## EIF3L – Eukaryotic translation initiation factor 3 subunit L, Homo sapiens (entries 1 to 283 of 1133)

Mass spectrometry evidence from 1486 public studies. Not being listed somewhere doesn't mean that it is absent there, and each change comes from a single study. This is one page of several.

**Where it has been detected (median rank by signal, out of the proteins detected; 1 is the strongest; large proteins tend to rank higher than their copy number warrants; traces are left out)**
* SNU-C5 cells (Homo sapiens with Escherichia coli); rank 160 of 9100 (1 study)
* SNU-C5 cells; rank 170 of 8000 (1 study)
* low-grade serous ovarian cancer cells; rank 120 of 3400 (1 study)
* SW1710 cells; rank 120 of 2500 (1 study)
* SNU-423 cells; rank 200 of 6600 (1 study)
* HaCaT cells (Homo sapiens with Human alphaherpesvirus 1); rank 180 of 5800 (1 study)
* SaOS-2 cells; rank 220 of 7000 (1 study)
* 1BR3-hTERT cells; rank 250 of 7400 (1 study)
* 293T cells (Homo sapiens with Severe acute respiratory syndrome coronavirus 2); rank 260 of 7600 (1 study)
* UM-UC-3 cells; rank 190 of 4100 (2 studies, 110 to 270)
* bone marrow stromal stem cells; rank 190 of 3700 (1 study)
* MEL202 R625G-DEG cells; rank 290 of 7900 (1 study)
* tumor pericytes; rank 260 of 5600 (1 study)
* giant cell tumor of bone cells; rank 290 of 7000 (1 study)
* LS1034 cells; rank 310 of 7900 (1 study)
* VM-Cub-1 cells; rank 170 of 2400 (1 study)
* RERF-LC-KJ cells; rank 210 of 3300 (1 study)
* TIG-3 cells; rank 300 of 6700 (1 study)
* cultured cancer cells; rank 340 of 8300 (1 study)
* HFFF2 cells (Homo sapiens with Human betaherpesvirus 5); rank 320 of 6800 (1 study)
* urothelial tumoroids; rank 240 of 3800 (1 study)
* LS180 cells; rank 400 of 11000 (1 study)
* osteosarcoma cells; rank 330 of 7100 (1 study)
* EOL-1 cells; rank 300 of 5900 (1 study)
* GP2d cells; rank 310 of 6200 (1 study)
* cervical squamous cell carcinoma cells; rank 310 of 6300 (1 study)
* D283 Med cells; rank 390 of 9600 (1 study)
* ACH-3P cells; rank 200 of 2600 (1 study)
* 1321N1 cells; rank 420 of 11000 (1 study)
* liver sinusoidal endothelial cells; rank 330 of 6800 (1 study)
* Hep3B2.1-7 cells; rank 340 of 6600 (1 study)
* SUM159PT cells; rank 310 of 5600 (5 studies, 280 to 720)
* Huh7 cells (Homo sapiens with SARS coronavirus); rank 340 of 6500 (1 study)
* LM2 cells; rank 360 of 7400 (1 study)
* JeKo-1 cells; rank 320 of 5500 (1 study)
* pancreatic stellate cells; rank 280 of 4200 (1 study)
* ARPE-19 cells; rank 350 of 6600 (2 studies, 220 to 480)
* COR-L24 cells; rank 400 of 8500 (1 study)
* 293T cells; rank 320 of 5400 (2 studies, 250 to 400)
* Panc 10.05 cells; rank 330 of 5500 (1 study)
* fibroblasts (Homo sapiens with human cytomegalovirus); rank 360 of 6600 (1 study)
* MRC-5 cells; rank 270 of 3500 (1 study)
* SU.86.86 cells; rank 400 of 7900 (1 study)
* A549-ACE2 cells (Homo sapiens with Severe acute respiratory syndrome coronavirus 2); rank 350 of 5700 (3 studies, 240 to 530)
* HFFF-TERT fibroblasts (Homo sapiens with Vaccinia virus); rank 390 of 6900 (2 studies, 250 to 520)
* CHME3 cells; rank 280 of 3800 (1 study)
* bone marrow mesenchymal stem cells; rank 350 of 5500 (2 studies, 320 to 370)
* B-ALL cells; rank 200 of 1800 (1 study)
* PL-21 cells; rank 350 of 5700 (1 study)
* urothelial tumor cells; rank 290 of 3700 (1 study)
* HEK293A cells; rank 310 of 4400 (1 study)
* MCF7 and T47D cells; rank 410 of 7400 (1 study)
* THP-1 macrophages (Homo sapiens with Vaccinia virus); rank 400 of 7200 (1 study)
* LNCaP AI cells; rank 390 of 6700 (1 study)
* PSN1 cells; rank 450 of 8900 (1 study)
* SKM-1 cells; rank 370 of 6000 (1 study)
* OECM-1 cells; rank 390 of 6700 (1 study)
* A549-ACE2 cells; rank 360 of 5700 (3 studies, 240 to 520)
* HCT116 cells; rank 350 of 5100 (34 studies, middle half 310 to 490)
* OE19 cells; rank 280 of 3200 (1 study)
* HFFF-TERT fibroblasts; rank 410 of 6900 (2 studies, 260 to 550)
* WM239A cells; rank 420 of 7200 (1 study)
* placenta barrier model; rank 420 of 7000 (1 study)
* PLB-985 cells; rank 380 of 5900 (1 study)
* GSC456 glioblastoma stem cells; rank 420 of 7000 (1 study)
* TT cells; rank 450 of 8100 (1 study)
* head and neck squamous cell carcinoma tumor; rank 480 of 9200 (1 study)
* SKOV3-IP1 cells; rank 400 of 6300 (1 study)
* SD-1 cells; rank 380 of 5700 (1 study)
* KG-1 cells; rank 390 of 6000 (1 study)
* A549-hACE2 cells (Homo sapiens with Severe acute respiratory syndrome coronavirus 2); rank 420 of 6700 (1 study)
* OCI-AML5 cells; rank 390 of 5900 (1 study)
* A549 cells (Homo sapiens with Human adenovirus C serotype 5); rank 380 of 5600 (1 study)
* SK-N-BE(2) cells; rank 420 of 6600 (2 studies, 400 to 430)
* lymphoblastoid cells; rank 310 of 3600 (2 studies, 280 to 340)
* UT-7 cells; rank 400 of 5900 (1 study)
* NALM-6 cells; rank 470 of 8100 (1 study)
* stem cell-derived cerebral organoids; rank 390 of 5600 (1 study)
* U1 cells (Homo sapiens with Human immunodeficiency virus 1); rank 420 of 6400 (1 study)
* A549 cells (Homo sapiens with Influenza B virus); rank 380 of 5300 (1 study)
* hTERT RPE-1 cells; rank 440 of 7100 (3 studies, 350 to 500)
* Kasumi-1 cells; rank 350 of 4500 (3 studies, 260 to 480)
* NCI-H1568 cells; rank 450 of 7200 (1 study)
* SET-2 cells; rank 410 of 5900 (1 study)
* OKF6/TERT1 cells; rank 340 of 4100 (1 study)
* hESC-derived organoids; rank 450 of 7200 (1 study)
* N/TERT-1 keratinocytes; rank 450 of 6900 (1 study)
* GAMG cells; rank 450 of 7000 (2 studies, 420 to 480)
* embryonic stem cells; rank 460 of 7100 (6 studies, 180 to 990)
* iPSC-derived neuronal cells; rank 480 of 7600 (1 study)
* NT2-D1 cells; rank 380 of 4800 (1 study)
* HPNE cells; rank 390 of 4900 (1 study)
* WPMY-1 cells; rank 300 of 3100 (1 study)
* KM12L4a cells; rank 420 of 5600 (1 study)
* SIG-M5 cells; rank 420 of 5800 (1 study)
* KYSE-270 cells; rank 500 of 8300 (1 study)
* A549 cells; rank 440 of 6200 (31 studies, middle half 360 to 730)
* HFF-1 cells (Homo sapiens with Human betaherpesvirus 5); rank 400 of 5100 (1 study)
* mesangial cells; rank 460 of 6800 (1 study)
* RKO cells; rank 400 of 5200 (9 studies, middle half 300 to 550)
* iPS cells; rank 320 of 3400 (5 studies, 270 to 800)
* A549-hACE2 cells; rank 460 of 6700 (1 study)
* A673 cells; rank 430 of 5900 (2 studies, 370 to 490)
* SK-N-BE(2) cells (Homo sapiens with Human alphaherpesvirus 3); rank 420 of 5600 (1 study)
* Patu-T cells; rank 300 of 2800 (1 study)
* LUHMES cells; rank 390 of 4700 (2 studies, 240 to 530)
* SK-MEL-28 cells; rank 470 of 7000 (2 studies, 470 to 480)
* OCI-AML2 cells; rank 410 of 5200 (2 studies, 360 to 460)
* MV4-11 cells; rank 450 of 6300 (6 studies, 260 to 690)
* fibroblasts (Homo sapiens with Human betaherpesvirus 5); rank 470 of 6900 (1 study)
* HAP1 cells; rank 480 of 7000 (12 studies, middle half 400 to 560)
* Mast97 cells; rank 540 of 8700 (1 study)
* dermal microvascular endothelial cells; rank 470 of 6700 (2 studies, 310 to 630)
* HEL92.1.7 cells; rank 440 of 5800 (1 study)
* T-REx-293 cells; rank 490 of 7100 (2 studies, 320 to 660)
* organotypic epidermis; rank 480 of 6700 (1 study)
* endothelial cells; rank 380 of 4300 (1 study)
* mammary epithelial and breast cancer cell lines; rank 380 of 4300 (1 study)
* peripheral blood mononuclear cells; rank 450 of 5900 (5 studies, 210 to 880)
* RS4;11 cells; rank 450 of 5800 (1 study)
* UPMD2 cells; rank 330 of 3200 (1 study)
* ovarian clear cell carcinoma cells; rank 460 of 6100 (1 study)
* K029A cells; rank 490 of 6600 (1 study)
* SK-MEL-147 cells; rank 540 of 8000 (1 study)
* T2 cells; rank 410 of 4700 (1 study)
* A1847 cells; rank 400 of 4400 (1 study)
* BJ-5ta cells; rank 490 of 6400 (1 study)
* ERα-CALUX cells; rank 420 of 4700 (1 study)
* U251 cells; rank 450 of 5400 (3 studies, 410 to 670)
* Expi293F cells; rank 360 of 3400 (1 study)
* A431 cells; rank 480 of 6200 (4 studies, 410 to 550)
* memory T cells; rank 460 of 5500 (1 study)
* MFM223 and MDA-MB-231 cells; rank 510 of 6900 (1 study)
* KG-1a cells; rank 480 of 6000 (1 study)
* Tig120 fibroblasts; rank 360 of 3500 (1 study)
* ML-2 cells; rank 470 of 5800 (1 study)
* bone marrow reticulocytes; rank 260 of 1700 (1 study)
* SW1990 cells; rank 520 of 7000 (1 study)
* OCI-AML3 cells; rank 410 of 4300 (3 studies, 340 to 560)
* induced pluripotent stem cells; rank 520 of 7000 (20 studies, middle half 380 to 680)
* MelJuSo cells; rank 440 of 5000 (2 studies, 360 to 530)
* Ramos cells; rank 420 of 4500 (5 studies, 360 to 790)
* U937 cells; rank 460 of 5400 (6 studies, 300 to 790)
* NCI-H1975 cells; rank 470 of 5500 (2 studies, 460 to 490)
* kidney tubular epithelial cells; rank 610 of 9200 (1 study)
* differentiated neural progenitor cells; rank 490 of 5900 (1 study)
* H4 neuroglioma cells; rank 380 of 3500 (1 study)
* BLM cells; rank 560 of 7700 (1 study)
* HMy2.C1R cells; rank 570 of 7700 (1 study)
* HFFF-TERT fibroblasts (Homo sapiens with Human betaherpesvirus 5); rank 540 of 7000 (2 studies, 250 to 830)
* N/TERT keratinocytes; rank 440 of 4700 (1 study)
* glioblastoma cells; rank 520 of 6400 (5 studies, 360 to 1900)
* MM6 cells; rank 500 of 5900 (1 study)
* cancer-associated fibroblasts; rank 530 of 6700 (2 studies, 460 to 610)
* urothelial cells (Homo sapiens with BK polyomavirus); rank 570 of 7500 (1 study)
* TEX cells; rank 540 of 6800 (1 study)
* iPSC-derived cardiac cells; rank 540 of 6800 (1 study)
* CD4+ CAR-T cells; rank 470 of 5100 (1 study)
* A549 cells (Homo sapiens with Influenza A virus); rank 550 of 7100 (4 studies, 340 to 890)
* Huh1 cells; rank 500 of 5900 (2 studies, 370 to 640)
* glioma stem cells; rank 550 of 7000 (3 studies, 550 to 760)
* U2OS cells; rank 460 of 4800 (20 studies, middle half 290 to 630)
* THP-1 cells (Homo sapiens with Semliki Forest virus); rank 470 of 4900 (1 study)
* urothelial cells; rank 580 of 7500 (1 study)
* A375R cells; rank 500 of 5600 (1 study)
* Mono-Mac-6 cells; rank 520 of 6000 (1 study)
* naive pluripotent stem cells; rank 440 of 4300 (1 study)
* Jurkat cells; rank 500 of 5600 (19 studies, middle half 440 to 770)
* PC-3 cells; rank 510 of 5800 (10 studies, middle half 370 to 770)
* PEER cells; rank 390 of 3400 (1 study)
* OMM2.3 cells; rank 390 of 3300 (1 study)
* Hs 578T cells; rank 510 of 5600 (2 studies, 480 to 540)
* osteoblasts; rank 570 of 7100 (1 study)
* Flp-In 293 cells; rank 590 of 7700 (1 study)
* CD4+CCR6+ T cells; rank 480 of 5000 (1 study)
* RPE1 cells; rank 380 of 3000 (5 studies, 220 to 1100)
* NB1 cells; rank 620 of 8300 (2 studies, 350 to 900)
* mesenchymal stem cells; rank 470 of 4800 (4 studies, 390 to 960)
* KCNR cells; rank 640 of 8700 (1 study)
* naive T cells; rank 500 of 5400 (1 study)
* OV81.2 cells; rank 580 of 7200 (1 study)
* H9 embryonic stem cells; rank 460 of 4600 (1 study)
* iPSC-derived astrocytes (Homo sapiens with JC polyomavirus); rank 600 of 7600 (1 study)
* MDA-MB-468 cells; rank 520 of 5600 (5 studies, 450 to 710)
* melanoma; rank 590 of 7300 (3 studies, 570 to 1600)
* HUVEC-CS cells; rank 530 of 5900 (1 study)
* HFFF-TERT fibroblasts (Homo sapiens with human cytomegalovirus); rank 530 of 5800 (1 study)
* HEK293 cells; rank 510 of 5500 (52 studies, middle half 390 to 660)
* NB4 cells; rank 490 of 4900 (2 studies, 450 to 520)
* meibomian gland carcinoma cells; rank 430 of 3800 (1 study)
* MNT-1 cells; rank 530 of 5800 (2 studies, 220 to 840)
* HEK293 Flp-In cells; rank 640 of 8400 (1 study)
* MAST109 cells; rank 650 of 8700 (1 study)
* gastric cancer cell lines; rank 610 of 7500 (1 study)
* SW480 cells; rank 560 of 6500 (9 studies, middle half 470 to 880)
* HFFF2 cells; rank 580 of 6700 (1 study)
* Caki-2 cells; rank 400 of 3300 (1 study)
* cholangiocytes; rank 610 of 7500 (1 study)
* Ewing sarcoma xenograft tumors (Homo sapiens with Mus musculus); rank 530 of 5600 (1 study)
* A375 cells; rank 540 of 5800 (15 studies, middle half 340 to 750)
* lymphoma cell lines; rank 680 of 9100 (1 study)
* ACHN cells; rank 420 of 3400 (1 study)
* internal thoracic artery endothelial cells; rank 390 of 3000 (1 study)
* A549-ACE2 cells (Homo sapiens with Severe acute respiratory syndrome-related coronavirus); rank 540 of 5700 (1 study)
* MDA-MB-231-LM2 cells; rank 530 of 5600 (1 study)
* SW480 and SW620 cells; rank 430 of 3700 (1 study)
* cortical organoids; rank 500 of 4900 (4 studies, 350 to 840)
* hematopoietic stem cells; rank 420 of 3500 (1 study)
* HPB-ALL cells; rank 410 of 3200 (1 study)
* Calu-3 cells (Homo sapiens with Severe acute respiratory syndrome coronavirus 2); rank 620 of 7400 (4 studies, 340 to 910)
* CCRF-CEM cells; rank 440 of 3600 (1 study)
* activated CD4+ T cells; rank 420 of 3400 (1 study)
* Huh7 cells (Homo sapiens with MERS coronavirus); rank 600 of 6900 (1 study)
* ChiPS4 cells; rank 450 of 3900 (1 study)
* C-28/I2 cells; rank 450 of 3800 (1 study)
* bronchial epithelial cells (Homo sapiens with Severe acute respiratory syndrome coronavirus 2); rank 540 of 5400 (1 study)
* ME-1 cells; rank 560 of 5800 (1 study)
* 451Lu cells; rank 460 of 4000 (1 study)
* Burkitt lymphoma tumor; rank 510 of 4900 (1 study)
* epithelial cells; rank 400 of 2900 (1 study)
* NCI-H838 cells; rank 420 of 3100 (1 study)
* HCCLM3 cells; rank 570 of 5800 (1 study)
* ALL-SIL cells; rank 430 of 3300 (1 study)
* SCC13 cells; rank 490 of 4400 (1 study)
* HL-60 cells; rank 500 of 4600 (6 studies, 300 to 3200)
* trophoblast stem cells; rank 540 of 5200 (2 studies, 270 to 800)
* colon cancer cells; rank 580 of 6100 (1 study)
* bladder cancer cell lines; rank 520 of 4900 (1 study)
* HT-1080 cells; rank 530 of 5000 (5 studies, 240 to 670)
* NCI-H2030 cells; rank 560 of 5600 (2 studies, 340 to 790)
* SK-MEL-2 cells; rank 610 of 6600 (1 study)
* breast cell lines; rank 360 of 2300 (1 study)
* AC16 cells; rank 600 of 6500 (2 studies, 600 to 620)
* peripheral blood AML blasts; rank 560 of 5500 (1 study)
* DU145 cells; rank 590 of 6200 (2 studies, 560 to 630)
* MCF7-TR cells; rank 420 of 3100 (1 study)
* A-498 cells; rank 560 of 5300 (2 studies, 440 to 680)
* hepatic stellate cells; rank 610 of 6400 (1 study)
* renal proximal tubular epithelial cells (Homo sapiens with BK polyomavirus); rank 660 of 7500 (1 study)
* HEK293T cells; rank 540 of 5100 (48 studies, middle half 350 to 700)
* SeAx cells; rank 450 of 3500 (1 study)
* SH-SY5Y cells; rank 640 of 7100 (16 studies, middle half 560 to 950)
* CD34+ bone marrow cells; rank 490 of 4100 (1 study)
* bronchial epithelial cells (Homo sapiens with Severe acute respiratory syndrome-related coronavirus); rank 570 of 5400 (1 study)
* U-87 MG cells; rank 550 of 5200 (4 studies, 370 to 750)
* IMR-90 cells; rank 670 of 7500 (1 study)
* SW620 cells; rank 550 of 5000 (6 studies, 390 to 920)
* SW48 cells; rank 450 of 3400 (1 study)
* Caco-2 cells (Homo sapiens with Severe acute respiratory syndrome coronavirus 2); rank 550 of 5100 (4 studies, 410 to 1200)
* OVCAR-8 cells; rank 600 of 6000 (3 studies, 480 to 650)
* HLE-B3 cells; rank 530 of 4600 (1 study)
* AsPC-1 cells; rank 490 of 4000 (3 studies, 330 to 650)
* MOLT-16 cells; rank 450 of 3400 (1 study)
* HepAD38 cells; rank 520 of 4400 (1 study)
* imBMEP-A cells; rank 470 of 3500 (1 study)
* triple-negative breast cancer cells; rank 380 of 2300 (1 study)
* MOLT-4 cells; rank 590 of 5600 (2 studies, 390 to 790)
* iPSC-derived neurons; rank 650 of 6800 (6 studies, 380 to 1500)
* lentoid bodies; rank 740 of 8700 (1 study)
* Panc-1 cells; rank 590 of 5600 (8 studies, middle half 450 to 770)
* HEL cells; rank 590 of 5500 (1 study)
* iPSC-derived neural cells; rank 730 of 8300 (1 study)
* Ishikawa cells; rank 590 of 5400 (2 studies, 530 to 640)
* MOLM-13 cells; rank 560 of 4800 (4 studies, 410 to 590)
* HEK293T cells (Homo sapiens with Severe acute respiratory syndrome coronavirus 2); rank 580 of 5200 (1 study)
* iPSC-derived myoblasts; rank 610 of 5700 (1 study)
* LOUCY cells; rank 490 of 3600 (1 study)
* dermal lymphatic endothelial cells; rank 550 of 4600 (1 study)
* RD cells; rank 710 of 7700 (2 studies, 660 to 770)
* MDA-MB-231 cells; rank 520 of 4200 (37 studies, middle half 330 to 670)
* trophectoderm-like cells; rank 760 of 8600 (1 study)
* 92-1 cells; rank 440 of 2900 (1 study)
* brain microvascular endothelial cells; rank 570 of 4900 (5 studies, 330 to 1200)
* LNCaP cells; rank 580 of 5000 (8 studies, middle half 460 to 770)
* NCI-H1650 cells; rank 470 of 3300 (1 study)
* pluripotent stem cells; rank 620 of 5600 (1 study)
* KM12C cells; rank 680 of 6800 (1 study)
* dental pulp stem cells; rank 550 of 4400 (1 study)
* ovarian tumor; rank 710 of 7300 (3 studies, 640 to 1400)
* KM12SM cells; rank 680 of 6700 (1 study)
* myoblasts; rank 430 of 2700 (2 studies, 320 to 540)
* keratinocytes; rank 530 of 4100 (6 studies, 370 to 850)
* synovial membrane; rank 690 of 7000 (1 study)